Title: Tiam1 (Rho guanine nucleotide exchange factor TIAM1) in Mus musculus

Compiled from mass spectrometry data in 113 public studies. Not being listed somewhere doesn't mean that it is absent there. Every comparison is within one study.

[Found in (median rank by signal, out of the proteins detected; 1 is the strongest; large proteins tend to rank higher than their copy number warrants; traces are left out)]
• blood myeloid cells  no. 350 of 6000 (1 study)
• mast cells  no. 930 of 6600 (1 study)
• dentate gyrus  no. 1800 of 4700 (1 study)
• bone marrow inflammatory monocytes  no. 2300 of 6700 (1 study)
• cortical neurons  no. 2500 of 7700 (2 studies, 2000 to 3100)
• Th2 cells  no. 2500 of 7200 (2 studies, 2300 to 2700)
• olfactory bulb  no. 1800 of 3600 (3 studies, 1600 to 1800)
• Purkinje cells  no. 1600 of 2600 (1 study)
• cerebral cortex  no. 2600 of 6800 (5 studies, 1600 to 4300)
• activated CD4+ T cells  no. 2200 of 4800 (1 study)
• late 2-cell embryo  no. 2300 of 5200 (2 studies, 2300 to 2400)
• primary neurons  no. 3200 of 9200 (1 study)
• blood basophils  no. 2100 of 3700 (1 study)
• cerebellum  no. 2900 of 6600 (5 studies, 2000 to 3200)
• MII oocytes  no. 2600 of 5200 (2 studies, 2500 to 2600)
• frontal cortex  no. 2700 of 5400 (2 studies, 2500 to 2900)
• striatum  no. 3100 of 7200 (4 studies, 1500 to 4200)
• late 1-cell embryo  no. 2700 of 5200 (2 studies, 2400 to 3000)
• brain endothelial cells  no. 3000 of 6400 (2 studies, 1800 to 4200)
• brain  no. 2900 of 6000 (22 studies, middle half 2200 to 3400)
• lymph node T cells  no. 3200 of 7000 (1 study)
• spermatogonia  no. 3300 of 7300 (1 study)
• dentate gyrus granule cell layer  no. 2400 of 3700 (1 study)
• paw skin  no. 3300 of 6900 (2 studies, 2500 to 4100)
• Th17 cells  no. 3100 of 6000 (1 study)
• liver  no. 3700 of 8700 (2 studies, 2300 to 5100)
• hippocampus  no. 3100 of 5700 (16 studies, middle half 2000 to 3600)
• spleen  no. 3700 of 8300 (2 studies, 2300 to 5100)
• posterior presomitic mesoderm  no. 3500 of 7400 (1 study)
• mini-oocytes  no. 3200 of 6000 (1 study)
• blood progenitor cells  no. 3800 of 8300 (1 study)
• thalamus  no. 3900 of 8800 (1 study)
• hippocampal neurons  no. 3600 of 7300 (2 studies, 3300 to 3900)
• nucleus accumbens  no. 3100 of 5400 (1 study)
• lung  no. 3700 of 7500 (2 studies, 3600 to 3800)
• bone marrow-derived macrophages  no. 3800 of 7800 (1 study)
• prefrontal cortex  no. 3400 of 6200 (3 studies, 3400 to 3900)
• kidney  no. 4300 of 9400 (2 studies, 3300 to 5300)
• CGR8 cells  no. 3700 of 6000 (1 study)
• pelvis  no. 3700 of 6100 (1 study)
• MutuDC cells  no. 3800 of 6400 (1 study)
• forearm bone  no. 4000 of 6400 (1 study)
• spinal cord macrophages  no. 4700 of 8400 (1 study)
• pluripotent stem cells  no. 4300 of 7000 (1 study)
• anterior presomitic mesoderm  no. 4500 of 7500 (1 study)
• peritoneal macrophages  no. 4300 of 6800 (1 study)
• CD4+ T cells  no. 4400 of 7100 (3 studies, 3800 to 4900)
• kidney glomerulus  no. 4900 of 8800 (1 study)
• retina  no. 4700 of 7300 (1 study)
• testis  no. 5000 of 8300 (2 studies, 3700 to 6200)
• glomeruli  no. 5800 of 9700 (1 study)
• somites  no. 5400 of 7800 (1 study)

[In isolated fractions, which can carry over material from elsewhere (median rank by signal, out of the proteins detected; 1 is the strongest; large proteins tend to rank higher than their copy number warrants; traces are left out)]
• cerebral cortex, cytosol  no. 670 of 8200 (1 study)
• hippocampus, cytosol  no. 660 of 7800 (1 study)
• cerebral cortex, synaptosomes  no. 1200 of 8100 (1 study)
• hippocampus, synaptosomes  no. 1500 of 8100 (1 study)
• cerebral cortex, synaptoneurosomes  no. 1600 of 8600 (1 study)

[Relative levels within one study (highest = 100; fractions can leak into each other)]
• late 2-cell embryo 100, late 1-cell embryo 93, MII oocytes 87, 4-cell embryo 67, down to blastocyst 38
• brain 100, liver 42, kidney 39
• paw skin 100
• olfactory bulb 100, cerebellum 92, hippocampus 63, frontal cortex 62, down to tectum 29

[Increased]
• T-cadherin siRNA vs control siRNA, in C2C12 mouse myotubes: 1.6x (n=4)
• FOXK1 overexpression vs empty vector, both activated with CD3/CD28 for 24 h, in primary CD4+ T cells from mice transduced with a Foxk1 vector vs primary CD4+ T cells from mice transduced with an empty vector: 1.6x (n=4)
• FOXK1 overexpression vs empty vector, both activated with CD3/CD28 for 48 h, in primary CD4+ T cells from mice transduced with a Foxk1 vector vs primary CD4+ T cells from mice transduced with an empty vector: 1.6x (n=4)
• 4F mini-oocytes (day 21) vs in vivo fully grown oocytes, in oocyte-like cells (mini-oocytes) induced in culture from mouse embryonic stem cells vs fully grown oocytes collected from ovaries of mice: 2.6x (n=3)
• postnatal day 5 vs day 2, in oocytes isolated from mouse ovaries: quantified only in P5 (n=6)

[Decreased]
• Compound 27 Elovl1 inhibitor (7 days) vs vehicle, in membrane fraction of bone marrow cells from INR leukemic mice co-cultured with bone marrow endothelial cells: 1.8x (n=3)
• chronic inflammation vs control, in CD11b-low precursors, in Ly6C-high CD11b-low monocytes (homeostatic osteoclast precursors) sorted from bone marrow of mice: 1.6x (n=4)
• CYLD-deficient vs wild-type, day 4 of reprogramming, in mouse embryonic fibroblasts and early iPSC colonies during reprogramming with Yamanaka factors: 17x (n=3)
• CpG vs mock, in MutuDC dendritic cell line from mouse: 2.1x (n=3)
• 14-week-old vs 4-week-old females, in sciatic nerve of C57BL/6J mice: quantified only in female 4 wk (n=3)
• IL-1β and IL-23 (psoriatic) vs IL-7 alone (homeostatic), in in vitro-expanded IL-17-producing γδ T cells from mouse lymph nodes: 1.6x (n=12)

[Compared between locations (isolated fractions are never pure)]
• isolated brain endothelial cells vs full brain tissue, in Mus musculus: 1.9x higher (n=4)
• kidney vs brain, in Mus musculus: 2.6x lower (n=2)
• liver vs brain, in Mus musculus: 2.4x lower (n=2)

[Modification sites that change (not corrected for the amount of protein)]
• S1008 phosphorylation (Q60610): HBSS starvation (1 h) vs fed DMEM, in ULK1-re-expressing cells, in ULK1/ULK2 double knockout mouse embryonic fibroblasts: 1.9x lower (n=5)
• S1407 phosphorylation (Q60610): HBSS starvation (1 h) vs fed DMEM, in ULK1-re-expressing cells, in ULK1/ULK2 double knockout mouse embryonic fibroblasts: 1.7x lower (n=5)
• S1463 phosphorylation (Q60610): ruxolitinib and EPO vs EPO alone, wild-type JAK2, in mouse Ba/F3 pro-B cells expressing JAK2: quantified only in WT RUX+EPO (n=4)
• S219 phosphorylation (Q60610): high KCl (56 mM, 5 min) vs low KCl (5.6 mM, 5 min), in cultured hippocampal neurons from mouse embryos (DIV21): 1.9x lower (n=4)
• S231 phosphorylation (Q60610): dexamethasone vs untreated, both insulin-stimulated, in mouse 3T3-L1 adipocytes differentiated in culture: 3.5x lower (n=4)
• S231 phosphorylation (Q60610): TNF vs untreated, both insulin-stimulated, in mouse 3T3-L1 adipocytes differentiated in culture: 1.8x higher (n=4)
• S231 phosphorylation (Q60610): dexamethasone vs untreated, both unstimulated, in mouse 3T3-L1 adipocytes differentiated in culture: 3x lower (n=4)
• S231 phosphorylation (Q60610): TNF vs untreated, both unstimulated, in mouse 3T3-L1 adipocytes differentiated in culture: 1.5x higher (n=4)
• S231 phosphorylation (Q60610): JAK2 V617F vs wild-type JAK2, both untreated, in mouse Ba/F3 pro-B cells expressing JAK2: 2.7x lower (n=4)
• S231 phosphorylation (Q60610): Ybx1 shRNA knockdown vs non-targeting shRNA, in mouse Ba/F3 pro-B cells expressing JAK2 V617F: 1.6x lower (n=4)
• S231 phosphorylation (Q60610): 72 h of epiblast-like cell induction vs untreated, in mouse embryonic stem cells (E14TG2a) differentiated towards epiblast-like cells: 2.1x lower (n=4)
• S231 phosphorylation (Q60610): high KCl (56 mM, 5 min) vs low KCl (5.6 mM, 5 min), in cultured hippocampal neurons from mouse embryos (DIV21): 1.3x lower (n=4)
• S298 phosphorylation (Q60610): JAK2 V617F vs wild-type JAK2, both untreated, in mouse Ba/F3 pro-B cells expressing JAK2: 1.9x lower (n=4)
• S356 phosphorylation (Q60610): JAK2 V617F vs wild-type JAK2, both untreated, in mouse Ba/F3 pro-B cells expressing JAK2: 2.7x lower (n=4)
• S358 phosphorylation (Q60610): 32 °C vs 37 °C, both in 350 mOsm/l medium, in quiescent primary lung fibroblasts from mice, grown to confluence in culture: 2x higher (n=2)
• S52 phosphorylation (Q60610): HBSS starvation (1 h) vs fed DMEM, in ULK1-re-expressing cells, in ULK1/ULK2 double knockout mouse embryonic fibroblasts: 2.1x lower (n=5)
• S726 phosphorylation (Q60610): Ybx1 shRNA knockdown vs non-targeting shRNA, in mouse Ba/F3 pro-B cells expressing JAK2 V617F: 1.5x lower (n=4)
• S726 phosphorylation (Q60610): quizartinib (24 h) vs untreated, in mouse Ba/F3 cells expressing FLT3-ITD with the insertion in the juxtamembrane domain: 2.2x higher (n=4)
• S726 phosphorylation (Q60610): HBSS starvation (1 h) vs fed DMEM, in ULK1-re-expressing cells, in ULK1/ULK2 double knockout mouse embryonic fibroblasts: 1.9x higher (n=5)
• S726 phosphorylation (Q60610): high KCl (56 mM, 5 min) vs low KCl (5.6 mM, 5 min), in cultured hippocampal neurons from mouse embryos (DIV21): 1.4x higher (n=4)
• T1456+S1463 phosphorylation (Q60610): TrkC D240A;D242A knock-in vs wild type, in cortex of 4-6 week-old mice: 1.8x higher (n=4)
• T325 phosphorylation (Q60610): high KCl (56 mM, 5 min) vs low KCl (5.6 mM, 5 min), in cultured hippocampal neurons from mouse embryos (DIV21): 1.8x lower (n=4)
• T361 phosphorylation (Q60610): dexamethasone vs untreated, both insulin-stimulated, in mouse 3T3-L1 adipocytes differentiated in culture: 7.1x lower (n=4)
• Y1323 phosphotyrosine (Q60610): Fgfr2 lacking exon 18 vs full-length Fgfr2, in mouse NMuMG mammary epithelial cells stably expressing the indicated construct: quantified only in Fgfr2-dE18 (n=3)